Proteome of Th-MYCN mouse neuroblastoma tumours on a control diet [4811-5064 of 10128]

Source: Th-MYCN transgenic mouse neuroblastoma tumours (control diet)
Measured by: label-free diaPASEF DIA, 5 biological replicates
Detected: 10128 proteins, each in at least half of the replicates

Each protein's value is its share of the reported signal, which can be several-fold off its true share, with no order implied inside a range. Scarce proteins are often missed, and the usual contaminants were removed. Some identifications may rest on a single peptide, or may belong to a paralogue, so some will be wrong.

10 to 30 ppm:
Abhd11 sn-1-specific diacylglycerol lipase ABHD11
Abhd16a Phosphatidylserine lipase ABHD16A
Abhd17b Alpha/beta hydrolase domain-containing protein 17B
Acad12 Acyl-Coenzyme A dehydrogenase family, member 12
Acot11 Acyl-coenzyme A thioesterase 11
Acot8 Acyl-coenzyme A thioesterase 8
Actr8 Actin-related protein 8
Aff4 AF4/FMR2 family member 4
Ak4 Adenylate kinase 4, mitochondrial
Akap8l A kinase anchor protein 8-like
Alkbh5 RNA demethylase ALKBH5
Amdhd2 N-acetylglucosamine-6-phosphate deacetylase
Ammecr1l AMMECR1-like protein
Amph Amphiphysin
Ankrd44 Serine/threonine-protein phosphatase 6 regulatory ankyrin repeat subunit B
Ankrd46 Ankyrin repeat domain-containing protein 46
Ano8 Anoctamin-8
Apaf1 Apoptotic protease-activating factor 1
Apoc4 Apolipoprotein C-IV
Arhgap17 Rho GTPase-activating protein 17
Arhgef40 Rho guanine nucleotide exchange factor 40
Arid4b AT-rich interactive domain-containing protein 4B
Arl15 ADP-ribosylation factor-like protein 15
Arl6 ADP-ribosylation factor-like protein 6
Armh3 Armadillo-like helical domain-containing protein 3
Arsb Arylsulfatase B
Ascc3 Activating signal cointegrator 1 complex subunit 3
Atp11a Phospholipid-transporting ATPase IH
Atp11c Phospholipid-transporting ATPase 11C
Atp5if1 ATPase inhibitor, mitochondrial
Baz2a Bromodomain adjacent to zinc finger domain protein 2A
Bcam Basal cell adhesion molecule
Bcl7a B-cell CLL/lymphoma 7 protein family member A
Bcl7c B-cell CLL/lymphoma 7 protein family member C
Bnip3l BCL2/adenovirus E1B 19 kDa protein-interacting protein 3-like
Brms1l Breast cancer metastasis-suppressor 1-like protein
Btrc F-box/WD repeat-containing protein 1A
Camsap2 Calmodulin-regulated spectrin-associated protein 2
Camsap3 Calmodulin-regulated spectrin-associated protein 3
Casc3 Protein CASC3
Casp6 Caspase-6
Cbr2 Carbonyl reductase [NADPH] 2
Cbs Cystathionine beta-synthase
Ccdc117 Coiled-coil domain-containing protein 117
Ccdc51 Mitochondrial potassium channel
Ccnh Cyclin-H
Cd200 OX-2 membrane glycoprotein
Cdc42bpa Serine/threonine-protein kinase MRCK alpha
Cdr2l Cerebellar degeneration-related protein 2-like
Celsr3 Cadherin EGF LAG seven-pass G-type receptor 3
Cers5 Ceramide synthase 5
Cert1 Ceramide transfer protein
Cfap36 Cilia- and flagella-associated protein 36
Cfhr4 Complement factor H-related 4
Chd2 Chromodomain-helicase-DNA-binding protein 2
Clcn6 H(+)/Cl(-) exchange transporter 6
Clec3b Tetranectin
Cog6 Conserved oligomeric Golgi complex subunit 6
Coq3 Ubiquinone biosynthesis O-methyltransferase, mitochondrial
Cox7a2 Cytochrome c oxidase subunit 7A2, mitochondrial
Cpq Carboxypeptidase Q
Creld2 Protein disulfide isomerase Creld2
Crocc Rootletin
Ctag2l1 L antigen family member 3
Ctif CBP80/20-dependent translation initiation factor
Cyp2e1 Cytochrome P450 2E1
Derpc Decreased expression in renal and prostate cancer protein
Desi1 Desumoylating isopeptidase 1
Dffa DNA fragmentation factor subunit alpha
Dhx8 ATP-dependent RNA helicase DHX8
Dip2c Dip2c protein
Dixdc1 Dixin
Dnajb4 DnaJ homolog subfamily B member 4
Dnajc24 DnaJ homolog subfamily C member 24
Dnal4 Dynein axonemal light chain 4
Dock10 Dedicator of cytokinesis protein 10
Dock3 Dedicator of cytokinesis protein 3
Dpp8 Dipeptidyl peptidase 8
Ears2 Nondiscriminating glutamyl-tRNA synthetase EARS2, mitochondrial
Epb41l1 Erythrocyte membrane protein band 4.1 like 1
Eya2 Protein phosphatase EYA2
F10 Coagulation factor X
Faim Fas apoptotic inhibitory molecule 1
Fanci Fanconi anemia group I protein homolog
Fbxo38 F-box only protein 38
Fiz1 Flt3-interacting zinc finger protein 1
Fryl FRY like transcription coactivator
Ftsj1 tRNA (cytidine(32)/guanosine(34)-2'-O)-methyltransferase
Galns N-acetylgalactosamine-6-sulfatase
Gas2 Growth arrest-specific protein 2
Gbp3 Guanylate-binding protein 3
Gde1 Glycerophosphodiester phosphodiesterase 1
Gins2 DNA replication complex GINS protein PSF2
Gins4 DNA replication complex GINS protein SLD5
Gmfg Glia maturation factor gamma
Gpr107 Protein GPR107
Gpt2 Alanine aminotransferase 2
Gpx7 Glutathione peroxidase 7
Gstt2 Glutathione S-transferase theta-2
Hacd2 Very-long-chain (3R)-3-hydroxyacyl-CoA dehydratase 2
Hap1 Huntingtin-associated protein 1
Hectd3 E3 ubiquitin-protein ligase HECTD3
Hoxc8 Homeobox protein Hox-C8
Igf2bp3 Insulin-like growth factor 2 mRNA-binding protein 3
Ing3 Inhibitor of growth protein 3
Inpp1 Inositol polyphosphate 1-phosphatase
Ipo13 Importin-13
Isca1 Iron-sulfur cluster assembly 1 homolog, mitochondrial
Itga5 Integrin alpha-5
Jam3 Junctional adhesion molecule C
Kat8 Histone acetyltransferase KAT8
Kit Mast/stem cell growth factor receptor Kit
Knop1 Lysine-rich nucleolar protein 1
Limd2 LIM domain-containing protein 2
Lims1 LIM and senescent cell antigen-like-containing domain protein 1
Lsm1 U6 snRNA-associated Sm-like protein LSm1
Lysmd2 LysM and putative peptidoglycan-binding domain-containing protein 2
Mafg Transcription factor MafG
Map2k7 Dual specificity mitogen-activated protein kinase kinase 7
Map7d2 MAP7 domain-containing protein 2
Marco Macrophage receptor MARCO
Mbl1 Mannose-binding protein A
Mcm3ap Germinal-center associated nuclear protein
Med12 Mediator of RNA polymerase II transcription subunit 12
Med15 Mediator of RNA polymerase II transcription subunit 15
Med22 Mediator of RNA polymerase II transcription subunit 22
Med6 Mediator of RNA polymerase II transcription subunit 6
Mical3 [F-actin]-monooxygenase MICAL3
Mideas Mitotic deacetylase associated SANT domain protein
Mkln1 Muskelin
Mlh1 DNA mismatch repair protein Mlh1
Mlst8 Target of rapamycin complex subunit LST8
Mmgt1 ER membrane protein complex subunit 5
Morc3 MORC family CW-type zinc finger protein 3
Mrm3 rRNA methyltransferase 3, mitochondrial
Mrpl20 Large ribosomal subunit protein bL20m
Mtif2 Translation initiation factor IF-2, mitochondrial
Mtmr7 Phosphatidylinositol-3-phosphate phosphatase MTMR7
Mup3 Major urinary protein 3
Mybpc1 Myosin-binding protein C, slow-type
Mycbp2 E3 ubiquitin-protein ligase MYCBP2
Nanp N-acylneuraminate-9-phosphatase
Nat2 Arylamine N-acetyltransferase 2
Nck1 SH2/SH3 adapter protein Nck1
Necap2 Adaptin ear-binding coat-associated protein 2
Nes Nestin
Nfs1 Cysteine desulfurase
Nol3 Nucleolar protein 3
Nt5dc3 5'-nucleotidase domain-containing protein 3
Ntan1 Protein N-terminal asparagine amidohydrolase
Nudt16 U8 snoRNA-decapping enzyme
Orc5 Origin recognition complex subunit 5
Osbpl8 Oxysterol-binding protein-related protein 8
Panx1 Pannexin-1
Parvb Beta-parvin
Pde4dip Myomegalin
Pdk3 [Pyruvate dehydrogenase (acetyl-transferring)] kinase isozyme 3, mitochondrial
Pdk4 [Pyruvate dehydrogenase (acetyl-transferring)] kinase isozyme 4, mitochondrial
Pdzd11 PDZ domain-containing protein 11
Pgap1 GPI inositol-deacylase
Pgghg Protein-glucosylgalactosylhydroxylysine glucosidase
Phf8 Histone lysine demethylase PHF8
Phpt1 14 kDa phosphohistidine phosphatase
Pias2 E3 SUMO-protein ligase PIAS2
Pias4 E3 SUMO-protein ligase PIAS4
Pick1 PRKCA-binding protein
Plod1 Procollagen-lysine,2-oxoglutarate 5-dioxygenase 1
Pnlip Pancreatic triacylglycerol lipase
Podxl Podocalyxin
Pole2 DNA polymerase epsilon subunit 2
Ppfia4 Protein tyrosine phosphatase, receptor type, f polypeptide (PTPRF),-interacting protein (liprin), alpha 4
Ppp1r12b Protein phosphatase 1 regulatory subunit
Ppp1r17 Protein phosphatase 1 regulatory subunit 17
Ppp2r5b Serine/threonine-protein phosphatase 2A 56 kDa regulatory subunit beta isoform
Prkaa2 5'-AMP-activated protein kinase catalytic subunit alpha-2
Prkab1 5'-AMP-activated protein kinase subunit beta-1
Prpf18 Pre-mRNA-splicing factor 18
Prr36 Proline rich 36
Psrc1 Proline/serine-rich coiled-coil protein 1
Ptgis Prostacyclin synthase
Q80WR5 UPF0688 protein C1orf174 homolog
Rab3c Ras-related protein Rab-3C
Rab3gap1 Rab3 GTPase-activating protein catalytic subunit
Rabep1 Rab GTPase-binding effector protein 1
Rabl3 Rab-like protein 3
Rac2 Ras-related C3 botulinum toxin substrate 2
Racgap1 Rac GTPase-activating protein 1
Rasa3 Ras GTPase-activating protein 3
Rbmx2 RNA-binding motif protein, X-linked 2
Rgl2 Ral guanine nucleotide dissociation stimulator-like 2
Rnf14 E3 ubiquitin-protein ligase RNF14
Sanbr SANT and BTB domain regulator of class switch recombination
Scai Protein SCAI
Sestd1 SEC14 domain and spectrin repeat-containing protein 1
Setd6 N-lysine methyltransferase SETD6
Sh3bp1 SH3 domain-binding protein 1
Sh3bp4 SH3 domain-binding protein 4
Slain2 SLAIN motif-containing protein 2
Slc1a5 Amino acid transporter
Slc6a6 Sodium- and chloride-dependent taurine transporter
Slu7 Pre-mRNA-splicing factor SLU7
Smc6 Structural maintenance of chromosomes protein 6
Smg8 Nonsense-mediated mRNA decay factor SMG8
Sncaip Synphilin-1
Sncg Gamma-synuclein
Soat1 Sterol O-acyltransferase 1
Spag5 Sperm-associated antigen 5
Specc1l Cytospin-A
Spock1 Testican-1
Srcap Snf2-related CREBBP activator protein
Stard10 START domain-containing protein 10
Stx17 Syntaxin-17
Supt7l STAGA complex 65 subunit gamma
Syap1 Synapse-associated protein 1
Syk Tyrosine-protein kinase SYK
Synj1 Synaptojanin-1
Synm Synemin
Synrg Synergin gamma
Syt2 Synaptotagmin
Taf5l TAF5-like RNA polymerase II p300/CBP-associated factor-associated factor 65 kDa subunit 5L
Tanc2 Protein TANC2
Tarbp1 tRNA (guanosine(18)-2'-O)-methyltransferase TARBP1
Tarbp2 RISC-loading complex subunit TARBP2
Tax1bp1 Tax1-binding protein 1 homolog
Tbck TBC domain-containing protein kinase-like protein
Tbk1 Serine/threonine-protein kinase TBK1
Tdp2 Tyrosyl-DNA phosphodiesterase 2
Tenm3 Teneurin-3
Tex28 Testis expressed 28
Tgfb1i1 Transforming growth factor beta-1-induced transcript 1 protein
Tjap1 Tight junction-associated protein 1
Tmem106b Transmembrane protein 106B
Tmem201 Transmembrane protein 201
Tmem70 Transmembrane protein 70, mitochondrial
Tsc22d1 TSC22 domain family protein 1
Tsen15 tRNA-splicing endonuclease subunit Sen15
Ttk Dual specificity protein kinase TTK
Ttpal Alpha-tocopherol transfer protein-like
Ube2j1 Ubiquitin-conjugating enzyme E2 J1
Ube2l6 Ubiquitin/ISG15-conjugating enzyme E2 L6
Upf3b UPF3 regulator of nonsense transcripts homolog B (yeast)
Uqcrh Cytochrome b-c1 complex subunit 6, mitochondrial
Usf2 Upstream stimulatory factor 2
Vamp4 Vesicle-associated membrane protein 4
Vamp8 Vesicle-associated membrane protein 8
Vrk3 Serine/threonine-protein kinase VRK3
Vwf von Willebrand factor
Wdr13 WD repeat-containing protein 13
Wdr45b WD repeat domain phosphoinositide-interacting protein 3
Wdr7 WD repeat-containing protein 7
Wtap Pre-mRNA-splicing regulator WTAP
Zmym3 Zinc finger MYM-type protein 3
Znf655 Zinc finger protein 655
Zswim3 Zinc finger SWIM domain-containing protein 3